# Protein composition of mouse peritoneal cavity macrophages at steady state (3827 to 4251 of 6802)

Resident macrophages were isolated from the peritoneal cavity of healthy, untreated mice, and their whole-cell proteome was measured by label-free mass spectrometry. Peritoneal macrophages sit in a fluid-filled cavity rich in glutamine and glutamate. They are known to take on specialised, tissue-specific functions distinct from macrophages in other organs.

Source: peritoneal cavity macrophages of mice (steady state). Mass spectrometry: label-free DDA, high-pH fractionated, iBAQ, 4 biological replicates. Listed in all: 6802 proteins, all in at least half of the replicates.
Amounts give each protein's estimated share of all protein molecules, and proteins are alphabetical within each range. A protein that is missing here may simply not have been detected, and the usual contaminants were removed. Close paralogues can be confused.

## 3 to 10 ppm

| gene | name |
| --- | --- |
| Aatk | Serine/threonine-protein kinase LMTK1 |
| Abcd2 | ATP-binding cassette sub-family D member 2 |
| Abhd4 | (Lyso)-N-acylphosphatidylethanolamine lipase |
| Acss2 | Acetyl-coenzyme A synthetase, cytoplasmic |
| Adarb1 | Double-stranded RNA-specific editase 1 |
| Aftph | Aftiphilin |
| Agl | Glycogen debranching enzyme |
| Ago1 | Protein argonaute-1 |
| Agpat1 | 1-acyl-sn-glycerol-3-phosphate acyltransferase alpha |
| Aida | Axin interactor, dorsalization-associated protein |
| Akap7 | A-kinase anchor protein 7 isoform gamma |
| Akt2 | RAC-beta serine/threonine-protein kinase |
| Alg3 | Dol-P-Man:Man(5)GlcNAc(2)-PP-Dol alpha-1,3-mannosyltransferase |
| Alg8 | Dolichyl pyrophosphate Glc1Man9GlcNAc2 alpha-1,3-glucosyltransferase |
| Alg9 | Alpha-1,2-mannosyltransferase ALG9 |
| Alkbh3 | Alpha-ketoglutarate-dependent dioxygenase alkB homolog 3 |
| Ankh | Mineralization regulator ANKH |
| Ankle2 | Ankyrin repeat and LEM domain-containing protein 2 |
| Ap1g2 | AP-1 complex subunit gamma-like 2 |
| Ap3s2 | AP-3 complex subunit sigma-2 |
| Ap5s1 | AP-5 complex subunit sigma-1 |
| Aplp2 | Amyloid beta precursor like protein 2 |
| Aqp1 | Aquaporin-1 |
| Arb2a | Cotranscriptional regulator ARB2A |
| Arfgef1 | Brefeldin A-inhibited guanine nucleotide-exchange protein 1 |
| Arfgef2 | Brefeldin A-inhibited guanine nucleotide-exchange protein 2 |
| Arfrp1 | ADP-ribosylation factor-related protein 1 |
| Arhgef37 | Rho guanine nucleotide exchange factor 37 |
| Arih2 | E3 ubiquitin-protein ligase ARIH2 |
| Arl6ip4 | ADP-ribosylation factor-like protein 6-interacting protein 4 |
| Arl6ip6 | ADP-ribosylation factor-like protein 6-interacting protein 6 |
| Armc6 | Armadillo repeat-containing protein 6 |
| Armh3 | Armadillo-like helical domain-containing protein 3 |
| Armt1 | Damage-control phosphatase ARMT1 |
| Arsb | Arylsulfatase B |
| Atf7 | Cyclic AMP-dependent transcription factor ATF-7 |
| Atg4b | Cysteine protease ATG4B |
| B3glct | Beta-1,3-glucosyltransferase |
| B4galnt1 | Beta-1,4 N-acetylgalactosaminyltransferase 1 |
| B4galt5 | Beta-1,4-galactosyltransferase 5 |
| Bach1 | Transcription regulator protein BACH1 |
| Basp1 | Brain acid soluble protein 1 |
| Bccip | BRCA2 and CDKN1A-interacting protein |
| Bckdha | 2-oxoisovalerate dehydrogenase subunit alpha, mitochondrial |
| Bcl10 | B-cell lymphoma/leukemia 10 |
| Bicd2 | Protein bicaudal D homolog 2 |
| Bnip2 | BCL2/adenovirus E1B 19 kDa protein-interacting protein 2 |
| Brd2 | Bromodomain-containing protein 2 |
| Cab39l | Calcium-binding protein 39-like |
| Camlg | Guided entry of tail-anchored proteins factor CAMLG |
| Cask | Peripheral plasma membrane protein CASK |
| Cc2d1a | Coiled-coil and C2 domain-containing protein 1A |
| Ccdc51 | Mitochondrial potassium channel |
| Ccdc69 | Coiled-coil domain-containing protein 69 |
| Ccm2 | Cerebral cavernous malformations protein 2 homolog |
| Ccnk | Cyclin-K |
| Ccny | Cyclin-Y |
| Ccs | Copper chaperone for superoxide dismutase |
| Cd200r1 | Cell surface glycoprotein CD200 receptor 1 |
| Cdk7 | Cyclin-dependent kinase 7 |
| Cdkal1 | Threonylcarbamoyladenosine tRNA methylthiotransferase |
| Chm | Rab proteins geranylgeranyltransferase component A 1 |
| Ciapin1 | Anamorsin |
| Clec4a1 | C-type lectin domain family 4, member a1 |
| Clec7a | C-type lectin domain family 7 member A |
| Cln5 | Bis(monoacylglycero)phosphate synthase CLN5 |
| Clptm1l | Lipid scramblase CLPTM1L |
| Cluh | Clustered mitochondria protein homolog |
| Cnep1r1 | Nuclear envelope phosphatase-regulatory subunit 1 |
| Cnot8 | CCR4-NOT transcription complex subunit 8 |
| Cog1 | Conserved oligomeric Golgi complex subunit 1 |
| Cog4 | Conserved oligomeric Golgi complex subunit 4 |
| Cops7b | COP9 signalosome complex subunit 7b |
| Coq10a | Coenzyme Q-binding protein COQ10 homolog B, mitochondrial |
| Creg1 | Cellular repressor of E1A-stimulated genes 1 |
| Crot | Peroxisomal carnitine O-octanoyltransferase |
| Crtc2 | CREB-regulated transcription coactivator 2 |
| Csnk1d/Csnk1e | Casein kinase I isoform delta |
| Ctbs | Di-N-acetylchitobiase |
| Ctdnep1 | CTD nuclear envelope phosphatase 1 |
| Ctps1 | CTP synthase 1 |
| Custos | Protein CUSTOS |
| Cwc27 | Spliceosome-associated protein CWC27 homolog |
| Cyp27a1 | Sterol 26-hydroxylase, mitochondrial |
| Dcakd | Dephospho-CoA kinase domain-containing protein |
| Dck | Deoxycytidine kinase |
| Dcp1b | mRNA-decapping enzyme 1B |
| Ddhd2 | Triacylglycerol hydrolase DDHD2 |
| Dennd6a | Protein DENND6A |
| Dgat1 | Diacylglycerol O-acyltransferase 1 |
| Dhx38 | Pre-mRNA-splicing factor ATP-dependent RNA helicase PRP16 |
| Dimt1 | Dimethyladenosine transferase |
| Dip2b | Disco-interacting protein 2 homolog B |
| Dmap1 | DNA methyltransferase 1-associated protein 1 |
| Dnttip2 | Deoxynucleotidyltransferase terminal-interacting protein 2 |
| Dock10 | Dedicator of cytokinesis protein 10 |
| Dohh | Deoxyhypusine hydroxylase |
| Dph5 | Diphthine methyl ester synthase |
| Dpp8 | Dipeptidyl peptidase 8 |
| Dtnbp1 | Dysbindin |
| Dym | Dymeclin |
| Edc3 | Enhancer of mRNA-decapping protein 3 |
| Eef1akmt2 | EEF1A lysine methyltransferase 2 |
| Eif1ad | Probable RNA-binding protein EIF1AD |
| Eif2b3 | Translation initiation factor eIF2B subunit gamma |
| Elf1 | ETS-related transcription factor Elf-1 |
| Elp3 | Elongator complex protein 3 |
| Ero1b | ERO1-like protein beta |
| Fam118b | Protein FAM118B |
| Fam20b | Glycosaminoglycan xylosylkinase |
| Fam76b | Protein FAM76B |
| Fam98a | Protein FAM98A |
| Fbxo3 | F-box only protein 3 |
| Fdps | Farnesyl pyrophosphate synthase |
| Fhip2a | FHF complex subunit HOOK interacting protein 2A |
| Fnbp4 | Formin-binding protein 4 |
| Foxk1 | Forkhead box protein K1 |
| Fsaf1 | 40S small subunit processome assembly factor 1 |
| Fuom | Fucose mutarotase |
| Gab1 | GRB2-associated-binding protein 1 |
| Gabpb2 | GA-binding protein subunit beta-2 |
| Gba2 | Non-lysosomal glucosylceramidase |
| Gbp5 | Guanylate-binding protein 5 |
| Get4 | Golgi to ER traffic protein 4 homolog |
| Gigyf2 | GRB10-interacting GYF protein 2 |
| Gm45062 | Predicted gene 45062 |
| Gnl2 | Nucleolar GTP-binding protein 2 |
| Gnpda2 | Glucosamine-6-phosphate deaminase 2 |
| Golga4 | Golgin subfamily A member 4 |
| Golph3l | Golgi phosphoprotein 3-like |
| Gpalpp1 | GPALPP motifs-containing protein 1 |
| Gpcpd1 | Glycerophosphocholine phosphodiesterase GPCPD1 |
| Gramd1b | Protein Aster-B |
| Gsdma | Gasdermin-A |
| Gsn | Gelsolin |
| Gtf2e1 | General transcription factor IIE subunit 1 |
| Gtpbp8 | GTP-binding protein 8 |
| Guf1 | Translation factor Guf1, mitochondrial |
| Gys1 | Glycogen [starch] synthase, muscle |
| H2-Eb1 | H-2 class II histocompatibility antigen, E-B beta chain |
| H2-T23 | H-2 class I histocompatibility antigen, D-37 alpha chain |
| Hccs | Holocytochrome c-type synthase |
| Heatr3 | HEAT repeat-containing protein 3 |
| Heatr5a | HEAT repeat-containing protein 5A |
| Hgd | Homogentisate 1,2-dioxygenase |
| Hint3 | Adenosine 5'-monophosphoramidase HINT3 |
| Hmgcs2 | Hydroxymethylglutaryl-CoA synthase, mitochondrial |
| Hscb | Iron-sulfur cluster co-chaperone protein HscB |
| Hspa2 | Heat shock-related 70 kDa protein 2 |
| Hspg2 | Basement membrane-specific heparan sulfate proteoglycan core protein |
| Htt | Huntingtin |
| Huwe1 | E3 ubiquitin-protein ligase HUWE1 |
| Iap | IgE-binding protein |
| Ifi203 | Interferon activated gene 203 |
| Ift25 | Intraflagellar transport protein 25 homolog |
| Igf2r | Cation-independent mannose-6-phosphate receptor |
| Igfbp2 | Insulin-like growth factor-binding protein 2 |
| Ighg2c | Ig gamma-2A chain C region secreted form |
| Igkc | Immunoglobulin kappa constant |
| Igsf8 | Immunoglobulin superfamily member 8 |
| Impact | Protein IMPACT |
| Ints7 | Integrator complex subunit 7 |
| Iqsec1 | IQ motif and SEC7 domain-containing protein 1 |
| Irf8 | Interferon regulatory factor 8 |
| Irf9 | Interferon regulatory factor 9 |
| Itfg1 | T-cell immunomodulatory protein |
| Itm2c | Integral membrane protein 2C |
| Itpr1 | Inositol 1,4,5-trisphosphate-gated calcium channel ITPR1 |
| Itpr3 | Inositol 1,4,5-trisphosphate-gated calcium channel ITPR3 |
| Itsn2 | Intersectin-2 |
| Jup | Junction plakoglobin |
| Kctd10 | BTB/POZ domain-containing adapter for CUL3-mediated RhoA degradation protein 3 |
| Keap1 | Kelch-like ECH-associated protein 1 |
| Kng1 | Kininogen-1 |
| Ktn1 | Kinectin |
| Larp4 | La-related protein 4 |
| Las1l | Ribosomal biogenesis protein LAS1L |
| Lbp | Lipopolysaccharide-binding protein |
| Lemd3 | Inner nuclear membrane protein Man1 |
| Lima1 | LIM domain and actin-binding protein 1 |
| Limd1 | LIM domain-containing protein 1 |
| Lpgat1 | Acyl-CoA:lysophosphatidylglycerol acyltransferase 1 |
| Lst1 | Leukocyte-specific transcript 1 protein |
| Mad2l1 | Mitotic spindle assembly checkpoint protein MAD2A |
| Maea | E3 ubiquitin-protein transferase MAEA |
| Map2k3 | Dual specificity mitogen-activated protein kinase kinase 3 |
| Map3k20 | Mitogen-activated protein kinase kinase kinase 20 |
| Mcm2 | DNA replication licensing factor MCM2 |
| Mcm3 | DNA replication licensing factor MCM3 |
| Mcm4 | DNA replication licensing factor MCM4 |
| Mcm6 | DNA replication licensing factor MCM6 |
| Mcm7 | DNA replication licensing factor MCM7 |
| Me1 | NADP-dependent malic enzyme |
| Med11 | Mediator of RNA polymerase II transcription subunit 11 |
| Med15 | Mediator of RNA polymerase II transcription subunit 15 |
| Med20 | Mediator of RNA polymerase II transcription subunit 20 |
| Med21 | Mediator of RNA polymerase II transcription subunit 21 |
| Med28 | Mediator of RNA polymerase II transcription subunit 28 |
| Med30 | Mediator of RNA polymerase II transcription subunit 30 |
| Med31 | Mediator of RNA polymerase II transcription subunit 31 |
| Med4 | Mediator of RNA polymerase II transcription subunit 4 |
| Mef2a | Myocyte-specific enhancer factor 2A |
| Memo1 | Protein MEMO1 |
| Mertk | Tyrosine-protein kinase Mer |
| Mettl3 | N(6)-adenosine-methyltransferase catalytic subunit METTL3 |
| Mfn2 | Mitofusin-2 |
| Mideas | Mitotic deacetylase associated SANT domain protein |
| Mindy2 | Ubiquitin carboxyl-terminal hydrolase MINDY-2 |
| Mios | GATOR2 complex protein MIOS |
| Mkrn2 | E3 ubiquitin-protein ligase makorin-2 |
| Mmaa | Methylmalonic aciduria type A homolog, mitochondrial |
| Mms19 | MMS19 nucleotide excision repair protein homolog |
| Mocos | Molybdenum cofactor sulfurase |
| Mocs3 | Adenylyltransferase and sulfurtransferase MOCS3 |
| Mon2 | Protein MON2 homolog |
| Morf4l2 | Mortality factor 4-like protein 2 |
| Mov10 | Putative helicase MOV-10 |
| Mre11 | Double-strand break repair protein MRE11 |
| Mrpl1 | Large ribosomal subunit protein uL1m |
| Mrpl15 | Large ribosomal subunit protein uL15m |
| Mrpl19 | Large ribosomal subunit protein bL19m |
| Mrpl2 | Large ribosomal subunit protein uL2m |
| Mrpl24 | Large ribosomal subunit protein uL24m |
| Mrpl39 | Large ribosomal subunit protein mL39 |
| Mrpl4 | Large ribosomal subunit protein uL4m |
| Mrpl44 | Large ribosomal subunit protein mL44 |
| Mrpl47 | Large ribosomal subunit protein uL29m |
| Mrpl48 | Large ribosomal subunit protein mL48 |
| Mrps16 | Small ribosomal subunit protein bS16m |
| Mrps30 | Large ribosomal subunit protein mL65 |
| Mrps6 | Small ribosomal subunit protein bS6m |
| Mrps9 | Small ribosomal subunit protein uS9m |
| Ms4a1 | B-lymphocyte antigen CD20 |
| Mst1r | Macrophage-stimulating protein receptor |
| Mta1 | Metastasis-associated protein MTA1 |
| Mtch1 | Mitochondrial carrier homolog 1 |
| Mtfr1 | Mitochondrial fission regulator 1 |
| Mtmr1 | Phosphatidylinositol-3-phosphate phosphatase MTMR1 |
| Myo6 | Unconventional myosin-VI |
| Mzt1 | Mitotic-spindle organizing protein 1 |
| Nck2 | Cytoplasmic protein NCK2 |
| Nckipsd | NCK-interacting protein with SH3 domain |
| Ndufaf4 | NADH dehydrogenase [ubiquinone] 1 alpha subcomplex assembly factor 4 |
| Necap1 | Adaptin ear-binding coat-associated protein 1 |
| Nelfb | Negative elongation factor B |
| Nemf | Ribosome quality control complex subunit NEMF |
| Nfatc1 | Nuclear factor of activated T-cells, cytoplasmic 1 |
| Nfkbib | NF-kappa-B inhibitor beta |
| Ngly1 | Peptide-N(4)-(N-acetyl-beta-glucosaminyl)asparagine amidase |
| Nid1 | Nidogen-1 |
| Nle1 | Notchless protein homolog 1 |
| Nol7 | U3 small nucleolar RNA-associated protein NOL7 |
| Nop9 | Nucleolar protein 9 |
| Nt5c3b | 7-methylguanosine phosphate-specific 5'-nucleotidase |
| Ntaq1 | Protein N-terminal glutamine amidohydrolase |
| Nudcd3 | NudC domain-containing protein 3 |
| Nup50 | Nuclear pore complex protein Nup50 |
| Nvl | Nuclear valosin-containing protein-like |
| Nxn | Nucleoredoxin |
| Nxt2 | NTF2-related export protein 2 |
| Oga | Protein O-GlcNAcase |
| Otud4 | OTU domain-containing protein 4 |
| P2ry12 | P2Y purinoceptor 12 |
| Palld | Palladin |
| Parp14 | Protein mono-ADP-ribosyltransferase PARP14 |
| Parp2 | Poly [ADP-ribose] polymerase 2 |
| Paxbp1 | PAX3- and PAX7-binding protein 1 |
| Pbrm1 | Protein polybromo-1 |
| Pc | Pyruvate carboxylase, mitochondrial |
| Pdpr | Pyruvate dehydrogenase phosphatase regulatory subunit, mitochondrial |
| Pecr | Peroxisomal trans-2-enoyl-CoA reductase |
| Pelp1 | Proline-, glutamic acid- and leucine-rich protein 1 |
| Pex11b | Peroxisomal membrane protein 11B |
| Pgghg | Protein-glucosylgalactosylhydroxylysine glucosidase |
| Pgs1 | CDP-diacylglycerol--glycerol-3-phosphate 3-phosphatidyltransferase, mitochondrial |
| Pik3cd | Phosphatidylinositol 4,5-bisphosphate 3-kinase catalytic subunit delta isoform |
| Pik3cg | Phosphatidylinositol 4,5-bisphosphate 3-kinase catalytic subunit gamma isoform |
| Pik3r6 | Phosphoinositide 3-kinase regulatory subunit 6 |
| Pilrb | Paired immunoglobulin-like type 2 receptor beta |
| Pip4k2c | Phosphatidylinositol 5-phosphate 4-kinase type-2 gamma |
| Plcb1 | 1-phosphatidylinositol 4,5-bisphosphate phosphodiesterase beta-1 |
| Plekhf1 | Pleckstrin homology domain-containing family F member 1 |
| Plekhf2 | Pleckstrin homology domain-containing family F member 2 |
| Pold3 | DNA polymerase delta subunit 3 |
| Polr1d | DNA-directed RNA polymerases I and III subunit RPAC2 |
| Polr1g | DNA-directed RNA polymerase I subunit RPA34 |
| Pomp | Proteasome maturation protein |
| Ppfibp1 | Liprin-beta-1 |
| Ppif | Peptidyl-prolyl cis-trans isomerase F, mitochondrial |
| Ppil2 | RING-type E3 ubiquitin-protein ligase PPIL2 |
| Ppp2r5c | Serine/threonine-protein phosphatase 2A 56 kDa regulatory subunit gamma isoform |
| Pptc7 | Protein phosphatase PTC7 homolog |
| Prg3 | Proteoglycan 3 |
| Prmt3 | Protein arginine N-methyltransferase 3 |
| Pten | Phosphatidylinositol 3,4,5-trisphosphate 3-phosphatase and dual-specificity protein phosphatase PTEN |
| Pusl1 | tRNA pseudouridine synthase-like 1 |
| Pwp1 | Periodic tryptophan protein 1 homolog |
| Pxk | PX domain-containing protein kinase-like protein |
| Q3TQI7 | Splicing factor C9orf78 homolog |
| Q5EBG8 | Uncharacterized protein C1orf50 homolog |
| Q80X32 | UPF0461 protein C5orf24 homolog |
| Q8C5K5 | Uncharacterized protein CXorf38 homolog |
| Q8VE95 | UPF0598 protein C8orf82 homolog |
| Rab33b | Ras-related protein Rab-33B |
| Rab39a | Ras-related protein Rab-39A |
| Rad50 | DNA repair protein RAD50 |
| Ralgapa1 | Ral GTPase-activating protein subunit alpha-1 |
| Ranbp10 | Ran-binding protein 10 |
| Rapgef2 | Rap guanine nucleotide exchange factor 2 |
| Rasa1 | Ras GTPase-activating protein 1 |
| Rbm15 | RNA-binding protein 15 |
| Rbm28 | RNA-binding protein 28 |
| Rbm4 | RNA-binding protein 4 |
| Rbm7 | RNA-binding protein 7 |
| Rchy1 | RING finger and CHY zinc finger domain-containing protein 1 |
| Rdh13 | Retinol dehydrogenase 13 |
| Reps1 | RalBP1-associated Eps domain-containing protein 1 |
| Retn | Resistin |
| Rgl2 | Ral guanine nucleotide dissociation stimulator-like 2 |
| Riox2 | Ribosomal oxygenase 2 |
| Ripk2 | Receptor-interacting serine/threonine-protein kinase 2 |
| Rnf113a2 | Ring finger protein 113A2 |
| Rnf170 | E3 ubiquitin-protein ligase RNF170 |
| Rnf31 | E3 ubiquitin-protein ligase RNF31 |
| Rnf40 | E3 ubiquitin-protein ligase BRE1B |
| Rnf7 | RING-box protein 2 |
| Rpap3 | RNA polymerase II-associated protein 3 |
| Rpf1 | Ribosome production factor 1 |
| Rpp25l | Ribonuclease P protein subunit p25-like protein |
| Rprd1a | Regulation of nuclear pre-mRNA domain-containing protein 1A |
| Rprd2 | Regulation of nuclear pre-mRNA domain-containing protein 2 |
| Rps6ka5 | Ribosomal protein S6 kinase alpha-5 |
| Rrp1 | Ribosomal RNA processing protein 1 homolog A |
| Rufy2 | RUN and FYVE domain-containing protein 2 |
| Rusf1 | RUS family member 1 |
| Rybp | RING1 and YY1-binding protein |
| Saal1 | Protein SAAL1 |
| Samd9l | Sterile alpha motif domain-containing protein 9-like |
| Saraf | Store-operated calcium entry-associated regulatory factor |
| Sash1 | SAM and SH3 domain-containing protein 1 |
| Scaf4 | SR-related and CTD-associated factor 4 |
| Serpina1b | Alpha-1-antitrypsin 1-2 |
| Setd3 | Actin-histidine N-methyltransferase |
| Sharpin | Sharpin |
| Skic2 | Superkiller complex protein 2 |
| Sla | Src-like-adapter |
| Slc12a9 | Solute carrier family 12 member 9 |
| Slc37a4 | Solute carrier family 37 (Glucose-6-phosphate transporter), member 4 |
| Slc38a7 | Sodium-coupled neutral amino acid transporter 7 |
| Slc49a3 | Solute carrier family 49 member A3 |
| Slc9a1 | Sodium/hydrogen exchanger 1 |
| Smad4 | Mothers against decapentaplegic homolog 4 |
| Smarcd1 | SWI/SNF-related matrix-associated actin-dependent regulator of chromatin subfamily D member 1 |
| Smpd2 | Sphingomyelin phosphodiesterase 2 |
| Snx15 | Sorting nexin-15 |
| Snx7 | Sorting nexin-7 |
| Srek1 | Splicing regulatory glutamine/lysine-rich protein 1 |
| Stag2 | Cohesin subunit SA-2 |
| Stambp | STAM-binding protein |
| Stk11ip | Serine/threonine-protein kinase 11-interacting protein |
| Stn1 | CST complex subunit STN1 |
| Stxbp1 | Syntaxin-binding protein 1 |
| Synrg | Synergin gamma |
| Syp | Synaptophysin |
| Taf4 | TATA-box binding protein associated factor 4 |
| Taf6 | Transcription initiation factor TFIID subunit 6 |
| Tapbpl | Tapasin-related protein |
| Tax1bp1 | Tax1-binding protein 1 homolog |
| Tbc1d22a | TBC1 domain family member 22A |
| Tbpl1 | TATA box-binding protein-like 1 |
| Tdrd7 | Tudor domain-containing protein 7 |
| Tmem106b | Transmembrane protein 106B |
| Tmem120a | Transmembrane protein 120A |
| Tmem38b | Trimeric intracellular cation channel type B |
| Tmem50a | Transmembrane protein 50A |
| Tmem68 | DGAT1/2-independent enzyme synthesizing storage lipids |
| Tmem87a | Transmembrane protein 87A |
| Tmtc3 | Protein O-mannosyl-transferase TMTC3 |
| Tmub2 | Transmembrane and ubiquitin-like domain-containing protein 2 |
| Toe1 | Target of EGR1 protein 1 |
| Tram2 | Translocating chain-associated membrane protein 2 |
| Trim32 | E3 ubiquitin-protein ligase TRIM32 |
| Trnau1ap | tRNA selenocysteine 1-associated protein 1 |
| Tst | Thiosulfate sulfurtransferase |
| Ttc32 | Tetratricopeptide repeat protein 32 |
| Tuba1c | Tubulin alpha-1C chain |
| Txnip | Thioredoxin-interacting protein |
| Tyrobp | TYRO protein tyrosine kinase-binding protein |
| Ube2j1 | Ubiquitin-conjugating enzyme E2 J1 |
| Ube2q1 | Ubiquitin-conjugating enzyme E2 Q1 |
| Ube2v2 | Ubiquitin-conjugating enzyme E2 variant 2 |
| Ube4b | Ubiquitin conjugation factor E4 B |
| Ubxn7 | UBX domain-containing protein 7 |
| Uckl1 | Uridine-cytidine kinase-like 1 |
| Ugdh | UDP-glucose 6-dehydrogenase |
| Usf2 | Upstream stimulatory factor 2 |
| Usp19 | Ubiquitin carboxyl-terminal hydrolase 19 |
| Usp24 | Ubiquitin carboxyl-terminal hydrolase 24 |
| Usp25 | Ubiquitin carboxyl-terminal hydrolase 25 |
| Utrn | Utrophin |
| Uvrag | UV radiation resistance-associated protein |
| Vill | Villin-like protein |
| Vipas39 | Spermatogenesis-defective protein 39 homolog |
| Vps37a | Vacuolar protein sorting-associated protein 37A |
| Vrk3 | Serine/threonine-protein kinase VRK3 |
| Wac | WW domain-containing adapter protein with coiled-coil |
| Wapl | Wings apart-like protein homolog |
| Wdfy2 | WD repeat and FYVE domain-containing protein 2 |
| Wdr4 | tRNA (guanine-N(7)-)-methyltransferase non-catalytic subunit WDR4 |
| Wdr45 | WD repeat domain phosphoinositide-interacting protein 4 |
| Wdr48 | WD repeat-containing protein 48 |
| Wdr74 | WD repeat-containing protein 74 |
| Xpo4 | Exportin-4 |
| Xpot | Exportin-T |
| Xrn1 | 5'-3' exoribonuclease 1 |
| Yipf5 | Protein YIPF5 |
| Ythdf1 | YTH domain-containing family protein 1 |
| Zc3h14 | Zinc finger CCCH domain-containing protein 14 |
| Zc3hc1 | Zinc finger C3HC-type protein 1 |
| Zmat2 | Zinc finger matrin-type protein 2 |
| Znf330 | Zinc finger protein 330 |
| Znf598 | E3 ubiquitin-protein ligase ZNF598 |
| Znf638 | Zinc finger protein 638 |
| Znfx1 | NFX1-type zinc finger-containing protein 1 |
| Zzef1 | Zinc finger ZZ-type and EF-hand domain-containing protein 1 |